# Mitochondrial Ribosomal Protein, Large (mrpl-1), Caenorhabditis elegans

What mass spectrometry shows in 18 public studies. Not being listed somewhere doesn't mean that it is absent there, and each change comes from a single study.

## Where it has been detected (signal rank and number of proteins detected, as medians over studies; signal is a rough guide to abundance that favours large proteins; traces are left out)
• whole body; rank 1900 of 5100 (4 studies, 1200 to 3000)
• larva; rank 1600 of 3300 (1 study)
• whole animal; rank 2000 of 5000 (3 studies, 1700 to 2200)
• gonad; rank 1500 of 2500 (1 study)
• whole organism; rank 2000 of 4100 (6 studies, 1200 to 2600)
• young adult; rank 2700 of 5200 (2 studies, 2300 to 3000)

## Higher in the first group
• L3 larvae (exiting dauer) vs dauer larvae [whole daf-2(e1370) mutant Caenorhabditis elegans larvae]: 5.6× (n=3)

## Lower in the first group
• day 6 vs day 0, wild type [insoluble protein aggregates from Caenorhabditis elegans]: 2× (n=3)
• day 5 vs day 1 of adulthood, wild type [whole adult C. elegans worms]: 2.8× (n=4)
• day 15 vs day 1 of adulthood, wild type [whole adult C. elegans worms]: 4.1× (n=4)

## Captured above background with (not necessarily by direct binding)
• UV-crosslinked vs non-crosslinked oligo(dT) capture, vhl-1(ok161) mutant [oligo(dT) pull-downs from young adult vhl-1(ok161) mutant Caenorhabditis elegans worms]: 9.6× (n=2)

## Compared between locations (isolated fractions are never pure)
• gonad vs intestine, single-worm tissue [Caenorhabditis elegans]: 4.6× higher (n=6)